# GTF3C5 – General transcription factor IIIC subunit 5 in Chlorocebus sabaeus

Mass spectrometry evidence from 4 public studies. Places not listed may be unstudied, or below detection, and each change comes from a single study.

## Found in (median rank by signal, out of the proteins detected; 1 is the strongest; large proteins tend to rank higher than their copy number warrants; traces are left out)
• Vero E6 cells; #1500 of 5100 (2 studies, 1400 to 1500)
• Vero E6 cells (Chlorocebus sabaeus with Severe acute respiratory syndrome coronavirus 2); #1800 of 4400 (3 studies, 1400 to 2900)
• COS-7 cells; #2800 of 7900 (1 study)